## Zea mays YPTM2 GTP-binding protein YPTM2 [Q05737]

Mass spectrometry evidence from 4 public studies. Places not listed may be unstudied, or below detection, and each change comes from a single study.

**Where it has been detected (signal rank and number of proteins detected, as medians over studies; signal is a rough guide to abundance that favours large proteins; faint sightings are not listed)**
• root (Zea mays with Herbaspirillum seropedicae) [#260 of 1000 (1 study)]
• leaf [#400 of 1400 (2 studies, 96 to 700)]
• root [#440 of 1000 (3 studies, 350 to 460)]